Mus musculus D030056L22Rik – Uncharacterized protein C9orf40 homolog [Q8VCE4]

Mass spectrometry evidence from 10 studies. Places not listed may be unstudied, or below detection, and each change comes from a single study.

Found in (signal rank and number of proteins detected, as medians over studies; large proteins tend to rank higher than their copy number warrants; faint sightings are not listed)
  pancreatic cancer cells  #3100 of 7100 (1 study)
  testis  #4500 of 7500 (2 studies, 1900 to 7000)
  CD8+ T cells  #4700 of 7900 (1 study)
  embryonic stem cells  #4500 of 7200 (1 study)
  embryonic fibroblasts  #4900 of 7700 (1 study)
  hepatoma cells  #5900 of 8600 (1 study)

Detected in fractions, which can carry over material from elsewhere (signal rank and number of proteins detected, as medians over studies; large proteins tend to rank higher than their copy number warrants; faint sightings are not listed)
  embryonic stem cells, chromatin  #1000 of 7900 (1 study)

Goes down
  tibial bone marrow of adult male C57BL/6JCrl mice | adenine-induced chronic kidney disease vs control diet, both vehicle-treated | 1.8× (n=5)
  cultured primary mouse mast cells | IgE and IL-33 vs untreated | 1.5× (n=4)
  cultured primary mouse mast cells | IgE, IL-4 and IL-33 vs untreated | 1.9× (n=4)